VRK2 non-specific serine/threonine protein kinase, Sus scrofa

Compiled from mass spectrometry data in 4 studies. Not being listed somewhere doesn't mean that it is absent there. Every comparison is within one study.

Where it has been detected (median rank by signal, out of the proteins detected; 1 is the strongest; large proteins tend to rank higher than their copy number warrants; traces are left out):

• pancreatic ductal organoids: no. 3200 of 8300 (1 study)
• granulosa cells: no. 2200 of 3700 (2 studies, 1900 to 2500)
• anterior pituitary cells: no. 4200 of 6400 (1 study)